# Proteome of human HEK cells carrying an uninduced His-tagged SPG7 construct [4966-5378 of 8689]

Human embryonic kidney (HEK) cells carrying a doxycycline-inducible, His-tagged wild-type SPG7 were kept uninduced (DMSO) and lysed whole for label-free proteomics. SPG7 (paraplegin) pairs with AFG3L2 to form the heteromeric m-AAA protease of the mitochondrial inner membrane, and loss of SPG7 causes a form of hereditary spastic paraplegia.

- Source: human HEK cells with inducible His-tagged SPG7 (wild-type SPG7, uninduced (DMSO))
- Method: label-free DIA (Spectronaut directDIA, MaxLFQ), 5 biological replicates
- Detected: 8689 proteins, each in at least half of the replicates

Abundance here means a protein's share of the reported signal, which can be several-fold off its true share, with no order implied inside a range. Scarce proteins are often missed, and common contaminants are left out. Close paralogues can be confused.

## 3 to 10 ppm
ABCB8 (Mitochondrial potassium channel ATP-binding subunit); ABHD11 (sn-1-specific diacylglycerol lipase ABHD11); ABHD15 (Protein ABHD15); ACADL (Long-chain specific acyl-CoA dehydrogenase, mitochondrial); ACSS1 (Acetyl-coenzyme A synthetase 2-like, mitochondrial); ACTA1 (Actin, alpha skeletal muscle); ADAT1 (tRNA-specific adenosine deaminase 1); ADAT3 (Probable inactive tRNA-specific adenosine deaminase-like protein 3); ADCY9 (Adenylate cyclase type 9); ADGRG6 (Adhesion G-protein coupled receptor G6); ADIPOR2 (Adiponectin receptor protein 2); AGGF1 (Angiogenic factor with G patch and FHA domains 1); AGPAT4 (1-acyl-sn-glycerol-3-phosphate acyltransferase delta); AHR (Aryl hydrocarbon receptor); AKAP10 (A-kinase anchor protein 10, mitochondrial); AKAP11 (A-kinase anchor protein 11); ALG12 (Dol-P-Man:Man(7)GlcNAc(2)-PP-Dol alpha-1,6-mannosyltransferase); ALKBH3 (Alpha-ketoglutarate-dependent dioxygenase alkB homolog 3); ANKS3 (Ankyrin repeat and SAM domain-containing protein 3); ANO6 (Anoctamin-6); ANTXR1 (Anthrax toxin receptor 1); ANTXR2 (Anthrax toxin receptor 2); APBB1 (Amyloid beta precursor protein binding family B member 1); APEX2 (DNA-(apurinic or apyrimidinic site) endonuclease 2); ARHGAP11A (Rho GTPase-activating protein 11A); ARHGAP27 (Rho GTPase-activating protein 27).
ARMC5 (Armadillo repeat-containing protein 5); ATG13 (Autophagy-related protein 13); ATG16L1 (Autophagy-related protein 16-1); ATP5ME (ATP synthase F(0) complex subunit e, mitochondrial); ATRIP (ATR-interacting protein); BABAM2 (BRISC and BRCA1-A complex member 2); BARD1 (BRCA1-associated RING domain protein 1); BEND3 (BEN domain-containing protein 3); BICD1 (Protein bicaudal D homolog 1); BIN3 (Bridging integrator 3); BLOC1S1 (Biogenesis of lysosome-related organelles complex 1 subunit 1); BNIP2 (BCL2/adenovirus E1B 19 kDa protein-interacting protein 2); BORCS6 (BLOC-1-related complex subunit 6); BPHL (Serine hydrolase BPHL); BTN2A1 (Butyrophilin subfamily 2 member A1); C2CD2L (Phospholipid transfer protein C2CD2L); C3 (Complement C3); C7orf25 (UPF0415 protein C7orf25); CACUL1 (CDK2-associated and cullin domain-containing protein 1); CAMKK1 (Calcium/calmodulin-dependent protein kinase kinase 1); CAPZA1 (F-actin-capping protein subunit alpha-1); CASKIN2 (Caskin-2); CASP2 (Caspase-2); CBR3 (Carbonyl reductase [NADPH] 3); CBR4 (3-oxoacyl-[acyl-carrier-protein] reductase); CBX4 (E3 SUMO-protein ligase CBX4).
CCDC102A (Coiled-coil domain-containing protein 102A); CCDC127 (Coiled-coil domain-containing protein 127); CCDC71 (Coiled-coil domain-containing protein 71); CCDC8 (Coiled-coil domain-containing protein 8); CCNB2 (G2/mitotic-specific cyclin-B2); CCNH (Cyclin-H); CCNY (Cyclin-Y); CDC42EP4 (Cdc42 effector protein 4); CENPT (Centromere protein T); CEP170B (Centrosomal protein of 170 kDa protein B); CEP192 (Centrosomal protein of 192 kDa); CEP250 (Centrosome-associated protein CEP250); CEP44 (Centrosomal protein of 44 kDa); CERS1 (Ceramide synthase 1); CFAP410 (Cilia- and flagella-associated protein 410); CFAP97 (Cilia- and flagella-associated protein 97); CHDH (Choline dehydrogenase, mitochondrial); CHPF2 (Chondroitin sulfate glucuronyltransferase); CHTF18 (Chromosome transmission fidelity protein 18 homolog); CLASRP (CLK4-associating serine/arginine rich protein); CLMN (Calmin); CLTA (Clathrin light chain A); CMC2 (COX assembly mitochondrial protein 2 homolog); CMTR2 (Cap-specific mRNA (nucleoside-2'-O-)-methyltransferase 2); CNNM2 (Metal transporter CNNM2); CNOT4 (CCR4-NOT transcription complex subunit 4).
CNTNAP1 (Contactin-associated protein 1); COBL (Protein cordon-bleu); COMMD9 (COMM domain-containing protein 9); CPEB4 (Cytoplasmic polyadenylation element-binding protein 4); CPNE2 (Copine-2); CRABP1 (Cellular retinoic acid-binding protein 1); CRTC1 (CREB-regulated transcription coactivator 1); CYP7B1 (Cytochrome P450 7B1); DAPK1 (Death-associated protein kinase 1); DBI (Acyl-CoA-binding protein); DBR1 (Lariat debranching enzyme); DENND4B (DENN domain-containing protein 4B); DENND5B (DENN domain-containing protein 5B); DFFB (DNA fragmentation factor subunit beta); DHDDS (Dehydrodolichyl diphosphate synthase complex subunit DHDDS); DIPK1A (Divergent protein kinase domain 1A); DIRAS1 (GTP-binding protein Di-Ras1); DMD (Dystrophin); DNASE2 (Deoxyribonuclease-2-alpha); DPH7 (Diphthine methyltransferase); DPY19L3 (Protein C-mannosyl-transferase DPY19L3); DTNBP1 (Dysbindin); DTWD2 (tRNA-uridine aminocarboxypropyltransferase 2); DTX3 (Probable E3 ubiquitin-protein ligase DTX3); DYNC2I2 (Cytoplasmic dynein 2 intermediate chain 2); EBF2 (Transcription factor COE2).
EDEM3 (ER degradation-enhancing alpha-mannosidase-like protein 3); EEPD1 (Endonuclease/exonuclease/phosphatase family domain-containing protein 1); EFNB2 (Ephrin-B2); EML3 (Echinoderm microtubule-associated protein-like 3); EML5 (Echinoderm microtubule-associated protein-like 5); EMSY (BRCA2-interacting transcriptional repressor EMSY); ENPP1 (Ectonucleotide pyrophosphatase/phosphodiesterase family member 1); EPB41L5 (Band 4.1-like protein 5); EPN2 (Epsin-2); ERCC5 (DNA excision repair protein ERCC-5); ERICH5 (Glutamate-rich protein 5); EXTL3 (Exostosin-like 3); FAM117B (Protein FAM117B); FAM162A (Protein FAM162A); FAM184B (Protein FAM184B); FAM86B2 (Putative protein N-methyltransferase FAM86B2); FBXO17 (F-box only protein 17); FBXO21 (F-box only protein 21); FBXO46 (F-box only protein 46); FBXW8 (F-box/WD repeat-containing protein 8); FEM1B (Protein fem-1 homolog B); FGFR1OP2 (FGFR1 oncogene partner 2); FHIP1B (FHF complex subunit HOOK-interacting protein 1B); FIZ1 (Flt3-interacting zinc finger protein 1); FKBP14 (Peptidyl-prolyl cis-trans isomerase FKBP14); FMN2 (Formin-2).
FOXO3 (Forkhead box protein O3); FRA10AC1 (Protein FRA10AC1); GALNS (N-acetylgalactosamine-6-sulfatase); GALNT11 (Polypeptide N-acetylgalactosaminyltransferase 11); GALNT14 (Polypeptide N-acetylgalactosaminyltransferase 14); GALNT16 (Polypeptide N-acetylgalactosaminyltransferase 16); GGCX (Vitamin K-dependent gamma-carboxylase); GGPS1 (Geranylgeranyl pyrophosphate synthase); GID8 (Glucose-induced degradation protein 8 homolog); GIGYF1 (GRB10-interacting GYF protein 1); GLTP (Glycolipid transfer protein); GNAZ (Guanine nucleotide-binding protein G(z) subunit alpha); GNPTAB (N-acetylglucosamine-1-phosphotransferase subunits alpha/beta); GOSR1 (Golgi SNAP receptor complex member 1); GPC1 (Glypican-1); GPC4 (Glypican-4); GPCPD1 (Glycerophosphocholine phosphodiesterase GPCPD1); GRHPR (Glyoxylate reductase/hydroxypyruvate reductase); GTPBP2 (GTP-binding protein 2); HIC2 (Hypermethylated in cancer 2 protein); HIRIP3 (HIRA-interacting protein 3); HMGN1 (Non-histone chromosomal protein HMG-14); HPS3 (BLOC-2 complex member HPS3); IAH1 (Isoamyl acetate-hydrolyzing esterase 1 homolog); IBA57 (Iron-sulfur cluster assembly factor IBA57, mitochondrial); IFT57 (Intraflagellar transport protein 57 homolog).
IFT81 (Intraflagellar transport protein 81 homolog); IGSF3 (Immunoglobulin superfamily member 3); ILKAP (Integrin-linked kinase-associated serine/threonine phosphatase 2C); IMPACT (Protein IMPACT); INTS5 (Integrator complex subunit 5); INTS9 (Integrator complex subunit 9); IREB2 (Iron-responsive element-binding protein 2); ITGA6 (Integrin alpha-6); JCAD (Junctional cadherin 5-associated protein); JOSD1 (Josephin-1); KANSL3 (KAT8 regulatory NSL complex subunit 3); KAT2A (Histone acetyltransferase KAT2A); KBTBD2 (Kelch repeat and BTB domain-containing protein 2); KBTBD6 (Kelch repeat and BTB domain-containing protein 6); KCTD9 (BTB/POZ domain-containing protein KCTD9); KDM6A (Lysine-specific demethylase 6A); KHK (Ketohexokinase); KIAA2013 (Uncharacterized protein KIAA2013); KIDINS220 (Kinase D-interacting substrate of 220 kDa); KIF15 (Kinesin-like protein KIF15); KIF18B (Kinesin-like protein KIF18B); KIF1C (Kinesin-like protein KIF1C); KMT5A (N-lysine methyltransferase KMT5A); LAMTOR2 (Ragulator complex protein LAMTOR2); LARP1B (La-related protein 1B); LDB1 (LIM domain-binding protein 1).
LGALS3 (Galectin-3); LIN54 (Protein lin-54 homolog); LMBRD2 (G-protein coupled receptor-associated protein LMBRD2); LMTK2 (Serine/threonine-protein kinase LMTK2); LRCH3 (DISP complex protein LRCH3); LRP6 (Low-density lipoprotein receptor-related protein 6); LRRC34 (Leucine-rich repeat-containing protein 34); LRSAM1 (E3 ubiquitin-protein ligase LRSAM1); LZTR1 (Leucine-zipper-like transcriptional regulator 1); MAEA (E3 ubiquitin-protein transferase MAEA); MAGI1 (Membrane-associated guanylate kinase, WW and PDZ domain-containing protein 1); MAN2A2 (Alpha-mannosidase 2x); MAP3K21 (Mitogen-activated protein kinase kinase kinase 21); MAP4K3 (Mitogen-activated protein kinase kinase kinase kinase 3); MARCHF7 (E3 ubiquitin-protein ligase MARCHF7); MCU (Calcium uniporter protein, mitochondrial); MEAK7 (MTOR-associated protein MEAK7); MECOM (Histone-lysine N-methyltransferase MECOM); MED17 (Mediator of RNA polymerase II transcription subunit 17); MED26 (Mediator of RNA polymerase II transcription subunit 26); METTL8 (tRNA N(3)-cytidine methyltransferase METTL8, mitochondrial); MEX3C (RNA-binding E3 ubiquitin-protein ligase MEX3C); MFHAS1 (Malignant fibrous histiocytoma-amplified sequence 1); MICAL1 ([F-actin]-monooxygenase MICAL1); MIEF1 (Mitochondrial dynamics protein MIEF1); MIEN1 (Migration and invasion enhancer 1).
MIGA2 (Mitoguardin 2); MIS18A (Protein Mis18-alpha); MIS18BP1 (Mis18-binding protein 1); MKRN1 (E3 ubiquitin-protein ligase makorin-1); MLLT3 (Protein AF-9); MLXIP (MLX-interacting protein); MOB4 (MOB-like protein phocein); MOCS2 (Molybdopterin synthase catalytic subunit); MPHOSPH9 (M-phase phosphoprotein 9); MRM1 (rRNA methyltransferase 1, mitochondrial); MRPL3 (Large ribosomal subunit protein uL3m); MRPL51 (Large ribosomal subunit protein mL51); MSL1 (Male-specific lethal 1 homolog); MTCL1 (Microtubule cross-linking factor 1); MTERF3 (Transcription termination factor 3, mitochondrial); MTG1 (Mitochondrial ribosome-associated GTPase 1); MTMR12 (Myotubularin-related protein 12); MTMR3 (Phosphatidylinositol-3,5-bisphosphate 3-phosphatase MTMR3); MYO5B (Unconventional myosin-Vb); MYOM1 (Myomesin-1); NAB2 (NGFI-A-binding protein 2); NACC2 (Nucleus accumbens-associated protein 2); NARF (Nuclear prelamin A recognition factor); NCOA1 (Nuclear receptor coactivator 1); NCOA2 (Nuclear receptor coactivator 2); NCOA3 (Nuclear receptor coactivator 3).
NDST1 (Bifunctional heparan sulfate N-deacetylase/N-sulfotransferase 1); NEK6 (Serine/threonine-protein kinase Nek6); NFATC1 (Nuclear factor of activated T-cells, cytoplasmic 1); NFATC3 (Nuclear factor of activated T-cells, cytoplasmic 3); NIP7 (60S ribosome subunit biogenesis protein NIP7 homolog); NIPSNAP1 (Protein NipSnap homolog 1); NLRX1 (NLR family member X1); NMI (N-myc-interactor); NPHP3 (Nephrocystin-3); NUB1 (NEDD8 ultimate buster 1); NUDT10 (Diphosphoinositol polyphosphate phosphohydrolase 3-alpha); NUDT2 (Bis(5'-nucleosyl)-tetraphosphatase [asymmetrical]); ODF2 (Outer dense fiber protein 2); OSTM1 (Osteopetrosis-associated transmembrane protein 1); OXNAD1 (Oxidoreductase NAD-binding domain-containing protein 1); PAN2 (PAN2-PAN3 deadenylation complex catalytic subunit PAN2); PANK2 (Pantothenate kinase 2, mitochondrial); PAPOLB (Poly(A) polymerase beta); PARP12 (Protein mono-ADP-ribosyltransferase PARP12); PARP16 (Protein mono-ADP-ribosyltransferase PARP16); PARP9 (Protein mono-ADP-ribosyltransferase PARP9); PDK2 ([Pyruvate dehydrogenase (acetyl-transferring)] kinase isozyme 2, mitochondrial); PEAK1 (Inactive tyrosine-protein kinase PEAK1); PEF1 (Peflin); PEX19 (Peroxisomal biogenesis factor 19); PHF21A (PHD finger protein 21A).
PHLDB1 (Pleckstrin homology-like domain family B member 1); PHLDB3 (Pleckstrin homology-like domain family B member 3); PI4KB (Phosphatidylinositol 4-kinase beta); PIGW (Glucosaminyl-phosphatidylinositol-acyltransferase PIGW); PIK3R3 (Phosphatidylinositol 3-kinase regulatory subunit gamma); PIKFYVE (1-phosphatidylinositol 3-phosphate 5-kinase); PKD2 (Polycystin-2); PNMA1 (Paraneoplastic antigen Ma1); PNPLA6 (Patatin-like phospholipase domain-containing protein 6); POLE4 (DNA polymerase epsilon subunit 4); POLR3K (DNA-directed RNA polymerase III subunit RPC10); POMGNT1 (Protein O-linked-mannose beta-1,2-N-acetylglucosaminyltransferase 1); PPP1R13L (RelA-associated inhibitor); PPP3R1 (Calcineurin subunit B type 1); PRKD1 (Serine/threonine-protein kinase D1); PRR11 (Proline-rich protein 11); PRR12 (Proline-rich protein 12); PRR14 (Proline-rich protein 14); PRR14L (Protein PRR14L); PSMB4 (Proteasome subunit beta type-4); PTGR3 (Prostaglandin reductase 3); PTPRJ (Receptor-type tyrosine-protein phosphatase eta); PUDP (Pseudouridine-5'-phosphatase); PXDN (Peroxidasin homolog); QSER1 (Glutamine and serine-rich protein 1); R3HDM2 (R3H domain-containing protein 2).
RABGAP1L (Rab GTPase-activating protein 1-like); RAD54L (DNA repair and recombination protein RAD54-like); RAD54L2 (Helicase ARIP4); RALGAPA2 (Ral GTPase-activating protein subunit alpha-2); RBCK1 (RanBP-type and C3HC4-type zinc finger-containing protein 1); RBM41 (RNA-binding protein 41); RCAN1 (Calcipressin-1); REPIN1 (DNA-binding protein REPIN1); RFLNB (Refilin-B); RILPL1 (RILP-like protein 1); RNF10 (E3 ubiquitin-protein ligase RNF10); RNF138 (E3 ubiquitin-protein ligase RNF138); RPAP2 (Putative RNA polymerase II subunit B1 CTD phosphatase RPAP2); RSRC2 (Arginine/serine-rich coiled-coil protein 2); RTCA (RNA 3'-terminal phosphate cyclase); RTKN (Rhotekin); RUSF1 (RUS family member 1); SAMD9 (Sterile alpha motif domain-containing protein 9); SARS1 (Serine--tRNA ligase, cytoplasmic); SAV1 (Protein salvador homolog 1); SCAP (Sterol regulatory element-binding protein cleavage-activating protein); SCNM1 (Sodium channel modifier 1); SECISBP2L (Selenocysteine insertion sequence-binding protein 2-like); SENP6 (Sentrin-specific protease 6); SERINC1 (Serine incorporator 1); SERPINB8 (Serpin B8).
SFN (14-3-3 protein sigma); SGCE (Epsilon-sarcoglycan); SGK3 (Serine/threonine-protein kinase Sgk3); SH3GL3 (Endophilin-A3); SHQ1 (Protein SHQ1 homolog); SLC25A46 (Mitochondrial outer membrane protein SLC25A46); SLC38A10 (Solute carrier family 38 member 10); SLC6A8 (Sodium- and chloride-dependent creatine transporter 1); SLC9A1 (Sodium/hydrogen exchanger 1); SMYD2 (N-lysine methyltransferase SMYD2); SMYD3 (Histone-lysine N-methyltransferase SMYD3); SNRPF (Small nuclear ribonucleoprotein F); SNX11 (Sorting nexin-11); SNX19 (Sorting nexin-19); SORBS2 (Sorbin and SH3 domain-containing protein 2); SPG11 (Spatacsin); SPINDOC (Spindlin interactor and repressor of chromatin-binding protein); SPOP (Speckle-type POZ protein); SRC (Proto-oncogene tyrosine-protein kinase Src); STX12 (Syntaxin-12); STX3 (Syntaxin-3); STXBP6 (Syntaxin-binding protein 6); SYNM (Synemin); TAF1A (TATA box-binding protein-associated factor RNA polymerase I subunit A); TAF1C (TATA box-binding protein-associated factor RNA polymerase I subunit C); TAF2 (Transcription initiation factor TFIID subunit 2).
TAOK3 (Serine/threonine-protein kinase TAO3); TAP2 (Antigen peptide transporter 2); TAPBP (Tapasin); TAX1BP3 (Tax1-binding protein 3); TBC1D12 (TBC1 domain family member 12); TCF12 (Transcription factor 12); TCF4 (Transcription factor 4); TCTN3 (Tectonic-3); TFAP2A (Transcription factor AP-2-alpha); TGS1 (Trimethylguanosine synthase); THEM4 (Acyl-coenzyme A thioesterase THEM4); THYN1 (Thymocyte nuclear protein 1); TM2D3 (TM2 domain-containing protein 3); TMEM120A (Transmembrane protein 120A); TMEM126A (Transmembrane protein 126A); TMEM161B (Transmembrane protein 161B); TMEM168 (Transmembrane protein 168); TMEM192 (Transmembrane protein 192); TMEM63A (Mechanosensitive cation channel TMEM63A); TMUB1 (Transmembrane and ubiquitin-like domain-containing protein 1); TP73 (Tumor protein p73); TPGS1 (Tubulin polyglutamylase complex subunit 1); TRIM14 (Tripartite motif-containing protein 14); TRIM2 (Tripartite motif-containing protein 2); TRIM36 (E3 ubiquitin-protein ligase TRIM36); TRIM5 (Tripartite motif-containing protein 5).
TRIM9 (E3 ubiquitin-protein ligase TRIM9); TSC22D1 (TSC22 domain family protein 1); TSG101 (Tumor susceptibility gene 101 protein); TSPAN15 (Tetraspanin-15); TSPAN9 (Tetraspanin-9); TTC3 (E3 ubiquitin-protein ligase TTC3); TTC7B (Tetratricopeptide repeat protein 7B); TXNDC17 (Thioredoxin domain-containing protein 17); UAP1L1 (UDP-N-acetylhexosamine pyrophosphorylase-like protein 1); UBE3B (Ubiquitin-protein ligase E3B); UNC119 (Protein unc-119 homolog A); UPF3A (Regulator of nonsense transcripts 3A); UQCRFS1 (Cytochrome b-c1 complex subunit Rieske, mitochondrial); USP33 (Ubiquitin carboxyl-terminal hydrolase 33); USP54 (Ubiquitin carboxyl-terminal hydrolase 54); VARS2 (Valine--tRNA ligase, mitochondrial); VPS26C (Vacuolar protein sorting-associated protein 26C); VPS39 (Vam6/Vps39-like protein); VRK2 (Serine/threonine-protein kinase VRK2); WDCP (WD repeat and coiled-coil-containing protein); WDFY1 (WD repeat and FYVE domain-containing protein 1); WDFY3 (WD repeat and FYVE domain-containing protein 3); WDR13 (WD repeat-containing protein 13); WDR59 (GATOR2 complex protein WDR59); WDR76 (WD repeat-containing protein 76); WDR83 (WD repeat domain-containing protein 83).
YEATS2 (YEATS domain-containing protein 2); ZBTB1 (Zinc finger and BTB domain-containing protein 1); ZC3H8 (Zinc finger CCCH domain-containing protein 8); ZCCHC2 (Zinc finger CCHC domain-containing protein 2); ZCCHC3 (Zinc finger CCHC domain-containing protein 3); ZDBF2 (DBF4-type zinc finger-containing protein 2); ZFC3H1 (Zinc finger C3H1 domain-containing protein); ZFP30 (Zinc finger protein 30 homolog); ZFYVE27 (Protrudin); ZIC2 (Zinc finger protein ZIC 2); ZKSCAN8 (Zinc finger protein with KRAB and SCAN domains 8); ZNF124 (Zinc finger protein 124); ZNF251 (Zinc finger protein 251); ZNF275 (Zinc finger protein 275); ZNF277 (Zinc finger protein 277); ZNF362 (Zinc finger protein 362); ZNF385A (Zinc finger protein 385A); ZNF45 (Zinc finger protein 45); ZNF652 (Zinc finger protein 652); ZNF703 (Zinc finger protein 703); ZNF780A (Zinc finger protein 780A); ZNF829 (Zinc finger protein 829); ZZZ3 (ZZ-type zinc finger-containing protein 3).